**ATP6V0A2 – V-type proton ATPase subunit a, Sus scrofa**

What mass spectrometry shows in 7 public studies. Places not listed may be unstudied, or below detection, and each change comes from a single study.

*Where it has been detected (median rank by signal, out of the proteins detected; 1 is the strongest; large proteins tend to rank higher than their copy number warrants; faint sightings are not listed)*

- anterior pituitary cells	no. 1300 of 6400 (1 study)
- pituitary gland	no. 2600 of 6400 (1 study)
- proximal colon	no. 2200 of 3500 (1 study)
- pancreas	no. 3500 of 6900 (1 study)
- pancreatic ductal organoids	no. 3900 of 8300 (1 study)
- liver	no. 3600 of 5600 (1 study)

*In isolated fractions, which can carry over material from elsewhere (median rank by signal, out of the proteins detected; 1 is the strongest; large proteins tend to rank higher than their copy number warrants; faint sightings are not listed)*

- gastric parietal cells, stimulation-associated vesicles	no. 680 of 2400 (1 study)